E3 ubiquitin-protein ligase MYCBP2 (MYCBP2), Homo sapiens (entries 1 to 220 of 662)

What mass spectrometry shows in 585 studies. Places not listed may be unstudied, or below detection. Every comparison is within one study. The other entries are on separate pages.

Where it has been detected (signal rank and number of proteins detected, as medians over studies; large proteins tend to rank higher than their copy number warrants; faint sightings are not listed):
- OCI-Ly1 cells [no. 150 of 7900 (1 study)]
- RC-K8 cells [no. 200 of 7800 (1 study)]
- D283 Med cells [no. 220 of 9600 (1 study)]
- THP-1 macrophages (Homo sapiens with Vaccinia virus) [no. 210 of 7200 (1 study)]
- U1 cells (Homo sapiens with Human immunodeficiency virus 1) [no. 230 of 6400 (1 study)]
- NALM-6 cells [no. 270 of 8100 (1 study)]
- TEX cells [no. 250 of 6800 (1 study)]
- right atrial appendage [no. 200 of 3900 (1 study)]
- KBM-7 cells [no. 280 of 7500 (1 study)]
- iPSC-derived neural cells [no. 330 of 8300 (1 study)]
- JJN-3 cells [no. 360 of 8400 (1 study)]
- testis [no. 310 of 5700 (1 study)]
- anus [no. 210 of 2600 (1 study)]
- NCI-H929 cells [no. 390 of 8500 (1 study)]
- K029A cells [no. 360 of 6600 (1 study)]
- LM2 cells [no. 440 of 7400 (1 study)]
- seminal vesicle [no. 220 of 1800 (1 study)]
- prefrontal cortex [no. 490 of 8500 (1 study)]
- iPSC-derived neuronal cells [no. 510 of 7600 (1 study)]
- HFFF-TERT fibroblasts (Homo sapiens with Human betaherpesvirus 5) [no. 530 of 7000 (2 studies, 330 to 730)]
- T2 cells [no. 460 of 4700 (1 study)]
- MM6 cells [no. 510 of 5900 (1 study)]
- thyroid [no. 330 of 2200 (1 study)]
- Mono-Mac-6 cells [no. 550 of 6000 (1 study)]
- PL-21 cells [no. 550 of 5700 (1 study)]
- MEL202 R625G-DEG cells [no. 660 of 7900 (1 study)]
- pleura [no. 580 of 5500 (1 study)]
- cervical squamous cell carcinoma cells [no. 630 of 6300 (1 study)]
- HL-60 cells [no. 620 of 5700 (3 studies, 440 to 720)]
- ML-2 cells [no. 640 of 5800 (1 study)]
- sweat [no. 280 of 920 (2 studies)]
- bone marrow-derived mesenchymal stromal cells [no. 240 of 650 (1 study)]
- HFFF2 cells [no. 790 of 6700 (1 study)]
- fibroblasts (Homo sapiens with Murine respirovirus) [no. 830 of 7300 (1 study)]
- mesangial cells [no. 810 of 6800 (1 study)]
- synovial membrane [no. 850 of 7000 (1 study)]
- U937 cells [no. 800 of 5800 (5 studies, 54 to 2000)]
- HFFF2 cells (Homo sapiens with Human betaherpesvirus 5) [no. 900 of 6800 (1 study)]
- KCNR cells [no. 1000 of 8700 (1 study)]
- iPSC-derived microglia [no. 950 of 6700 (2 studies, 400 to 1500)]
- CD34+ hematopoietic stem/progenitor cells [no. 970 of 7000 (1 study)]
- SET-2 cells [no. 940 of 5900 (1 study)]
- foreskin fibroblasts [no. 1000 of 7200 (1 study)]
- mesenchymal stem cells [no. 1000 of 6900 (2 studies, 580 to 1500)]
- blood platelets [no. 750 of 3700 (2 studies, 180 to 1300)]
- proximal tubular epithelial cells [no. 990 of 6400 (1 study)]
- PLB-985 cells [no. 960 of 5900 (1 study)]
- HFFF-TERT fibroblasts [no. 1000 of 6900 (2 studies, 720 to 1400)]
- MRC-5 cells [no. 980 of 5900 (1 study)]
- ME-1 cells [no. 990 of 5800 (1 study)]
- MRC-5 cells (Homo sapiens with Simian adenovirus Y25 with Severe acute respiratory syndrome coronavirus 2) [no. 1000 of 5900 (1 study)]
- fibroblasts (Homo sapiens with human cytomegalovirus) [no. 1100 of 6600 (1 study)]
- RS4;11 cells [no. 1000 of 5800 (1 study)]
- OCI-AML5 cells [no. 1000 of 5900 (1 study)]
- HFFF-TERT fibroblasts (Homo sapiens with Vaccinia virus) [no. 1100 of 6900 (2 studies, 790 to 1500)]
- SIG-M5 cells [no. 1100 of 5800 (1 study)]
- pancreatic neuroendocrine neoplasm [no. 1200 of 7000 (1 study)]
- sperm [no. 1000 of 5000 (3 studies, 800 to 3300)]
- fibroblasts [no. 1200 of 7000 (2 studies, 870 to 1600)]
- KG-1a cells [no. 1200 of 6000 (1 study)]
- HaCaT cells (Homo sapiens with Human alphaherpesvirus 1) [no. 1100 of 5800 (1 study)]
- white matter [no. 1300 of 6900 (1 study)]
- KG-1 cells [no. 1200 of 6000 (1 study)]
- synovial fibroblasts [no. 1200 of 6000 (1 study)]
- UT-7 cells [no. 1200 of 5900 (1 study)]
- colorectal cancer organoids [no. 1200 of 6200 (1 study)]
- OMM2.5 cells [no. 920 of 3400 (1 study)]
- CD4+CCR6+ T cells [no. 1100 of 5000 (1 study)]
- Huh7 cells (Homo sapiens with MERS coronavirus) [no. 1300 of 6900 (1 study)]
- OCI-AML2 cells [no. 1200 of 6100 (1 study)]
- MOLT-4 cells [no. 1200 of 5600 (2 studies, 620 to 1800)]
- TT cells [no. 1500 of 8100 (1 study)]
- bone marrow plasma cells [no. 1200 of 4900 (2 studies, 540 to 1800)]
- blood serum [no. 600 of 1300 (1 study)]
- HEL92.1.7 cells [no. 1300 of 5800 (1 study)]
- EOL-1 cells [no. 1300 of 5900 (1 study)]
- TIG-3 cells [no. 1400 of 6700 (1 study)]
- 293T cells [no. 1500 of 7600 (1 study)]
- kidney tubular epithelial cells [no. 1600 of 9200 (1 study)]
- 293T cells (Homo sapiens with Severe acute respiratory syndrome coronavirus 2) [no. 1500 of 7600 (1 study)]
- HFFF-TERT fibroblasts (Homo sapiens with human cytomegalovirus) [no. 1300 of 5800 (1 study)]
- KM12L4a cells [no. 1300 of 5600 (1 study)]
- osteoblasts [no. 1400 of 7100 (1 study)]
- SD-1 cells [no. 1300 of 5700 (1 study)]
- cultured breast cell line [no. 1500 of 6900 (1 study)]
- SCC13 cells [no. 1200 of 4400 (1 study)]
- SKM-1 cells [no. 1400 of 6000 (1 study)]
- esophagus [no. 1400 of 6000 (1 study)]
- A-498 cells [no. 1600 of 7400 (1 study)]
- skin [no. 1100 of 3700 (5 studies, 72 to 2600)]
- embryoid bodies [no. 1600 of 7200 (1 study)]
- HepaRG cells [no. 900 of 2400 (1 study)]
- LPS141 cells [no. 1700 of 8200 (1 study)]
- pancreatic tumor [no. 1700 of 8200 (2 studies)]
- peripheral blood mononuclear cells [no. 1500 of 6100 (4 studies, 330 to 4200)]
- organotypic epidermis [no. 1600 of 6700 (1 study)]
- 143B cells [no. 1300 of 4500 (1 study)]
- MAST109 cells [no. 1800 of 8700 (1 study)]
- medulloblastoma tumor [no. 1800 of 8300 (1 study)]
- SaOS-2 cells [no. 1600 of 7000 (1 study)]
- Huh7 cells (Homo sapiens with Severe acute respiratory syndrome coronavirus 2) [no. 1700 of 7600 (1 study)]
- valve interstitial cells [no. 1700 of 7600 (1 study)]
- induced neurons [no. 1600 of 6700 (4 studies, 1200 to 2400)]
- peripheral blood AML blasts [no. 1500 of 5500 (1 study)]
- OCI-AML3 cells [no. 1400 of 5100 (2 studies, 530 to 2300)]
- BLM cells [no. 1800 of 7700 (1 study)]
- OVCAR-8 cells [no. 1600 of 6300 (2 studies)]
- Kasumi-1 cells [no. 1400 of 5000 (2 studies, 1400 to 1500)]
- iPSC-derived cortical neurons [no. 1500 of 5500 (2 studies, 910 to 2100)]
- HEK293T cells (Homo sapiens with Severe acute respiratory syndrome coronavirus 2) [no. 1500 of 5200 (1 study)]
- naive T cells [no. 1500 of 5400 (1 study)]
- ARPE-19 cells [no. 1900 of 8300 (1 study)]
- Mast97 cells [no. 1900 of 8700 (1 study)]
- perirhinal cortex [no. 1500 of 4900 (1 study)]
- SW1990 cells [no. 1700 of 7000 (1 study)]
- osteosarcoma cells [no. 1800 of 7100 (1 study)]
- MOLM-13 cells [no. 1800 of 7600 (2 studies, 990 to 2700)]
- glioma stem cells [no. 2000 of 8500 (2 studies, 1100 to 2800)]
- 1BR3-hTERT cells [no. 1800 of 7400 (1 study)]
- fibroblasts (Homo sapiens with Human betaherpesvirus 5) [no. 1800 of 6900 (1 study)]
- heart left ventricle [no. 1600 of 5500 (3 studies, 1100 to 3400)]
- CA1 region of hippocampus [no. 1600 of 5300 (1 study)]
- memory T cells [no. 1600 of 5500 (1 study)]
- SW620 cells [no. 1800 of 6800 (3 studies, 1500 to 2100)]
- bone marrow mesenchymal stem cells [no. 1900 of 7100 (1 study)]
- HT-1080 cells [no. 2100 of 8500 (2 studies, 1800 to 2300)]
- THP-1 cells [no. 1800 of 5900 (12 studies, middle half 1500 to 2300)]
- SK-MEL-147 cells [no. 2000 of 8000 (1 study)]
- head and neck squamous cell carcinoma tumor [no. 2200 of 9200 (1 study)]
- midbrain organoids [no. 1800 of 6300 (1 study)]
- NB4 cells [no. 1600 of 4900 (2 studies, 970 to 2300)]
- bone marrow mesenchymal stromal cells [no. 1800 of 5800 (1 study)]
- SUM159PT cells [no. 1900 of 6400 (3 studies, 1900 to 2900)]
- peripheral blood leukemia cells [no. 1800 of 5600 (3 studies, 1500 to 1800)]
- NCI-H1975 cells [no. 2100 of 7900 (1 study)]
- embryonic stem cells [no. 2300 of 9300 (2 studies, 2200 to 2400)]
- N/TERT-1 keratinocytes [no. 2000 of 6900 (1 study)]
- JeKo-1 cells [no. 1800 of 5500 (1 study)]
- lung [no. 2400 of 9800 (2 studies, 2300 to 2600)]
- giant cell tumor of bone cells [no. 2100 of 7000 (1 study)]
- blood neutrophils [no. 1500 of 3900 (6 studies, 690 to 2400)]
- OE19 cells [no. 1400 of 3200 (1 study)]
- SK-MEL-28 cells [no. 2600 of 11000 (1 study)]
- intermediate monocytes [no. 1600 of 4100 (1 study)]
- HLE-B3 cells [no. 1700 of 4600 (1 study)]
- Ramos cells [no. 1900 of 5500 (4 studies, 900 to 3000)]
- PSN1 cells [no. 2400 of 8900 (1 study)]
- RKO cells [no. 2100 of 7000 (5 studies, 970 to 3500)]
- MM.1S cells [no. 1900 of 5600 (8 studies, middle half 520 to 3400)]
- A673 cells [no. 2000 of 6300 (1 study)]
- MDA-MB-231-LM2 cells [no. 1900 of 5600 (1 study)]
- THP-1 cells (Homo sapiens with Semliki Forest virus) [no. 1800 of 4900 (1 study)]
- MEG-01 cells [no. 2200 of 7300 (2 studies, 1600 to 2800)]
- platelets [no. 1500 of 3500 (4 studies, 1100 to 2200)]
- iPSC-derived retinal pigment epithelium [no. 2300 of 7600 (1 study)]
- articular chondrocytes [no. 2200 of 7200 (1 study)]
- stratum corneum [no. 1600 of 3500 (1 study)]
- SEM cells [no. 2400 of 8100 (1 study)]
- AML blasts [no. 2000 of 5800 (2 studies, 1900 to 2200)]
- NB1 cells [no. 2400 of 8300 (2 studies, 1500 to 3400)]
- BT40 cells [no. 1800 of 4600 (1 study)]
- NCI-H2030 cells [no. 2400 of 7900 (1 study)]
- HT-29 cells [no. 2500 of 8300 (4 studies, 710 to 4900)]
- T-ALL cells [no. 1900 of 4800 (2 studies, 750 to 3000)]
- SK-MEL-2 cells [no. 2500 of 8000 (1 study)]
- craniopharyngioma [no. 2000 of 5300 (1 study)]
- MDA-MB-231 cells [no. 2200 of 6300 (12 studies, middle half 1800 to 2700)]
- SW480 cells [no. 2400 of 7400 (4 studies, 2200 to 3200)]
- tumor [no. 2200 of 6200 (1 study)]
- iPSC-derived midbrain progenitor cells [no. 2300 of 6700 (1 study)]
- HAP1 cells [no. 2400 of 7100 (9 studies, middle half 2200 to 4100)]
- THP-1 macrophages [no. 2200 of 5500 (5 studies, 210 to 2600)]
- cardiac organoids [no. 2400 of 6600 (1 study)]
- entorhinal cortex [no. 2100 of 4800 (1 study)]
- hippocampus [no. 2000 of 4700 (2 studies, 1500 to 2500)]
- A549 cells (Homo sapiens with Simian adenovirus Y25 with Severe acute respiratory syndrome coronavirus 2) [no. 2400 of 6400 (1 study)]
- cultured cancer cells [no. 2700 of 8300 (1 study)]
- right atrium [no. 2100 of 5200 (1 study)]
- 1321N1 cells [no. 3100 of 11000 (1 study)]
- low-grade serous ovarian cancer cells [no. 1800 of 3400 (1 study)]
- breast tumor [no. 2500 of 6700 (1 study)]
- HEK293T cells [no. 2300 of 5700 (25 studies, middle half 1500 to 2700)]
- pericytes [no. 2500 of 6500 (1 study)]
- induced regulatory T cells [no. 1800 of 3500 (1 study)]
- glioblastoma cells [no. 2900 of 8700 (2 studies, 2000 to 3800)]
- tonsil [no. 1900 of 3600 (2 studies, 350 to 3400)]
- MV4-11 cells [no. 2600 of 7000 (4 studies, 1300 to 4700)]
- MDA-MB-468 cells [no. 2400 of 6200 (4 studies, 1800 to 2800)]
- Huh7 cells [no. 2700 of 7600 (5 studies, 1500 to 4100)]
- liver endothelial cells [no. 2900 of 8400 (1 study)]
- skin fibroblasts [no. 2400 of 5700 (3 studies, 1500 to 3800)]
- exocrine pancreas [no. 2400 of 5800 (2 studies, 290 to 4500)]
- macrophages [no. 2000 of 3900 (1 study)]
- AML cells [no. 2400 of 5800 (4 studies, 730 to 2900)]
- HaCaT cells [no. 2900 of 8400 (3 studies, 1100 to 3300)]
- SNU-C5 cells [no. 2900 of 8000 (1 study)]
- kidney endothelial cells [no. 3000 of 8500 (1 study)]
- cardiac endothelial cells [no. 3000 of 8400 (1 study)]
- SNU-C5 cells (Homo sapiens with Escherichia coli) [no. 3100 of 9100 (1 study)]
- regulatory T cells [no. 1800 of 3100 (1 study)]
- neutrophils [no. 1700 of 2900 (3 studies, 1400 to 1800)]
- BT-20 cells [no. 2900 of 8100 (1 study)]
- medulloblastoma [no. 2900 of 7700 (2 studies, 1700 to 4000)]
- conventional CD4+ T cells [no. 1800 of 3000 (1 study)]
- cancer cell lines [no. 2700 of 6900 (2 studies, 2100 to 3400)]
- lung tumor [no. 2500 of 5900 (2 studies, 2100 to 3000)]
- WaGa cells (Homo sapiens with Merkel cell polyomavirus) [no. 2100 of 4200 (1 study)]
- lung endothelial cells [no. 3100 of 8500 (1 study)]
- blood outgrowth endothelial cells [no. 3000 of 8300 (1 study)]
- iPSC-derived dopaminergic neurons [no. 3100 of 8800 (1 study)]
- KM12C cells [no. 2800 of 6800 (1 study)]
- umbilical vein endothelial cells [no. 2700 of 6500 (1 study)]
- Jurkat cells [no. 2900 of 7500 (7 studies, 520 to 4000)]
- CD34+ bone marrow cells [no. 2200 of 4100 (1 study)]
- KM12SM cells [no. 2800 of 6700 (1 study)]
- CD8+ T cell clones [no. 1800 of 2800 (1 study)]
- Ewing sarcoma xenograft tumors (Homo sapiens with Mus musculus) [no. 2600 of 5600 (1 study)]
- pelvis bone marrow [no. 2500 of 5500 (1 study)]
- skull [no. 2200 of 4200 (2 studies, 1400 to 3100)]
- epidermis [no. 1800 of 2600 (1 study)]